Saccharomyces cerevisiae PTC3 – Protein phosphatase 2C homolog 3

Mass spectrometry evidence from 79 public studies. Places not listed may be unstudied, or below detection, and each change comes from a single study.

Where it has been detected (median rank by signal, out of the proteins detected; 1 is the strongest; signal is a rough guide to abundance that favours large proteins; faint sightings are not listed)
  cultured cells  no. 1200 of 3000 (72 studies, middle half 1000 to 1300)
  colonies  no. 1100 of 2500 (1 study)
  meiotic cells  no. 1100 of 2600 (1 study)

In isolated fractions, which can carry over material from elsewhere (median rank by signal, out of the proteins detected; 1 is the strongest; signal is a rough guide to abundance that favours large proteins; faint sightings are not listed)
  cultured cells, soluble fraction  no. 730 of 2700 (1 study)

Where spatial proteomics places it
  cytosol  yeast cells

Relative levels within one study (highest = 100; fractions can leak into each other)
  fractions of cultured cells: whole 100, crude membranes 17, carbonate-washed membranes 13, ER membranes, Rtn1 immunoisolation 12
  fractions of cultured cells: 100 kDa filter retentate 100, 50 kDa filter retentate 15, 30 kDa filter retentate 11
  fractions of cultured cells: cytosol 100, 3,000 g pellet 30, 1,000 g pellet 25, 6,000 g pellet 22, down to 24,000 g pellet 17

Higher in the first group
  46 °C for 30 min vs 25 °C — soluble fraction of Saccharomyces cerevisiae cultures — 1.9× (n=3)
  nitrogen limitation (C/N 30) vs carbon limitation — Saccharomyces cerevisiae chemostat cultures at dilution rate 0.2 per hour — 1.5× (n=2)
  nitrogen limitation (C/N 50) vs carbon limitation — Saccharomyces cerevisiae chemostat cultures at dilution rate 0.2 per hour — 1.7× (n=2)
  nitrogen limitation (C/N 115) vs carbon limitation — Saccharomyces cerevisiae chemostat cultures at dilution rate 0.2 per hour — 1.9× (n=2)
  42 °C for 60 min vs 25 °C, Hsf1-depleted Msn2/4-deleted cells — Saccharomyces cerevisiae cells — 2.7× (n=3)
  37 °C for 60 min vs 25 °C, Hsf1-depleted Msn2/4-deleted cells — Saccharomyces cerevisiae cells — 2.6× (n=3)
  10 mM 3-AT (15 min) vs untreated, monosome fraction — sucrose gradient fractions of formaldehyde-crosslinked cytoplasmic extracts from Saccharomyces cerevisiae BY4741 cells — 21× (n=4)

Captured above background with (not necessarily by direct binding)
  wild-type uS5-FTP pull-down vs FTP alone — FTP affinity purifications from Saccharomyces cerevisiae cells — quantified only in uS5 wild type (n=4)
  Hsp78-GFP pull-down vs control pull-down — anti-GFP pull-downs from Saccharomyces cerevisiae cells grown in galactose medium — quantified only in WT Hsp78-GFP (n=4)
  V5-Pdr3 pull-down vs untagged control, both under import stress — anti-V5 pull-downs of V5-Pdr3 from W303 yeast cells vs anti-V5 pull-downs from W303 yeast cells (no V5 tag control) — quantified only in import stress (n=2)